# QARS Glutamine--tRNA ligase in Homo sapiens

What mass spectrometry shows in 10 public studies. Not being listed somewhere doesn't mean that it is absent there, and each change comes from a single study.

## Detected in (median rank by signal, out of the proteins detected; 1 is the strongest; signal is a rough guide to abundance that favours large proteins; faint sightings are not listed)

brain microvascular endothelial cells [no. 330 of 4400 (2 studies, 300 to 360)]
NALM-6 cells [no. 490 of 8100 (1 study)]
giant cell tumor of bone cells [no. 870 of 7000 (1 study)]
bone marrow mesenchymal stem cells [no. 1100 of 7100 (1 study)]
ReN-derived astrocytes [no. 670 of 2300 (1 study)]
osteoblasts [no. 1200 of 7100 (1 study)]
osteosarcoma cells [no. 1500 of 7100 (1 study)]
T24 cells [no. 3500 of 5700 (1 study)]
SUM159PT cells [no. 4400 of 7200 (1 study)]

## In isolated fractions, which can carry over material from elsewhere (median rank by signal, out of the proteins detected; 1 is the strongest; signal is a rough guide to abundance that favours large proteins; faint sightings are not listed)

Huh7 cells, cytoplasm [no. 220 of 5700 (1 study)]
Man-13 embryonic stem cells, culture medium [no. 230 of 2300 (1 study)]
brain microvascular endothelial cells, extracellular vesicles [no. 420 of 2900 (1 study)]

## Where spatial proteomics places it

cytosol [NCI-H727 cells]